**Uncharacterized protein PFD1115c (PFD1115c) in Plasmodium falciparum [Q8IFN0]**

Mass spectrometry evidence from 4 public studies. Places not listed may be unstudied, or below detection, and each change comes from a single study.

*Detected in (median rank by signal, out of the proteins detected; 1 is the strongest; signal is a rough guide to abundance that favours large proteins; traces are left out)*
cultured cells; #1400 of 3800 (2 studies, 1200 to 1700)
gametocytes; #1300 of 3300 (2 studies, 1300 to 1400)
asexual blood stage (Plasmodium falciparum with Homo sapiens); #2700 of 5900 (1 study)

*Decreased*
GD1 knockout vs wild type, day 5 — Plasmodium falciparum gametocytes in cultured human red blood cells — 1.5-fold (n=5)